# PF3D7_1238000 (COPI associated protein, putative), Plasmodium falciparum

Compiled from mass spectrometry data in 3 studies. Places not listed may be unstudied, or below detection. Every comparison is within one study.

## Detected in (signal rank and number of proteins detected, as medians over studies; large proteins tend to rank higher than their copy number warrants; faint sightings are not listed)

- cultured cells  #2300 of 3900 (2 studies, 2000 to 2500)

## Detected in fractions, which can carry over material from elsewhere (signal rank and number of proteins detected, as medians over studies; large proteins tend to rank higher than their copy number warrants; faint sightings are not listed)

- gametocytes, 35-45% sucrose fraction  #470 of 1700 (1 study)
- gametocytes, 45-60% sucrose fraction  #480 of 1700 (1 study)

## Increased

- DPL deletion vs wild type, day 9 — Plasmodium falciparum IGP2 gametocytes in cultured human red blood cells — 1.9× (n=4)